## LciC (Low-CO2 inducible protein), Chlamydomonas reinhardtii [Q75NZ1]

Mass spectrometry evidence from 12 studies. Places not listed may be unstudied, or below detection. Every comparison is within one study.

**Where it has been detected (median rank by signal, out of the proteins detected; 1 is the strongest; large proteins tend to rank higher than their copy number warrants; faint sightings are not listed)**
cultured cells: rank 69 of 1900 (10 studies, middle half 34 to 130)

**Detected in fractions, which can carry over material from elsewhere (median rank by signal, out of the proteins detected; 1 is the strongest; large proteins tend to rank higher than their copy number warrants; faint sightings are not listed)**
cultured cells, thylakoids: rank 330 of 2200 (1 study)
thylakoids, BN-PAGE gel region: rank 240 of 820 (1 study)

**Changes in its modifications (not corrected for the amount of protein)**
S270 phosphorylation (Cre06.g307500.t1.1): high light for 24 h vs normal light, in Chlamydomonas reinhardtii cells grown photoautotrophically in TP medium (strains CC-124, CC-125 and CC-4375 IFT46::YFP): 4.9-fold lower (n=12)